NCU11050 (polynucleotide adenylyltransferase) in Neurospora crassa

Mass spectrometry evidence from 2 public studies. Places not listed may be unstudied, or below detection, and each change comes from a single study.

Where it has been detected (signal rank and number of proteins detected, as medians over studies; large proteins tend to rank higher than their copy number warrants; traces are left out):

  mycelium  no. 750 of 3600 (1 study)
  conidia  no. 1600 of 3600 (1 study)
  cultured cells  no. 2500 of 3600 (1 study)